# CG4928 – UNC93-like protein, Drosophila melanogaster

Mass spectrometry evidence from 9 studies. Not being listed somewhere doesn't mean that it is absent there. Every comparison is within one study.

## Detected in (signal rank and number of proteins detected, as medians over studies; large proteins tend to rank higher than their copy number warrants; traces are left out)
  midgut — #700 of 1900 (2 studies, 610 to 780)
  larva — #1200 of 5100 (2 studies, 980 to 1400)
  whole body — #1100 of 3100 (3 studies, 550 to 1400)
  prepupa — #2500 of 6900 (1 study)
  head — #2600 of 5800 (2 studies, 1600 to 3500)

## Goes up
  POLγ exonuclease-deficient mtDNA mutator vs tamas wild-type control — fat body of third instar Drosophila melanogaster larvae — 3x (n=4)

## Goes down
  P. entomophila infection (16 h) vs uninfected — dissected guts of adult male Drosophila melanogaster — 1.5x (n=5)
  P. entomophila infection (16 h) vs uninfected — dissected guts of adult female Drosophila melanogaster — 2.8x (n=5)
  0 h RPF vs -4 h RPF — midguts of w1118 Drosophila melanogaster animals — 1.9x (n=4)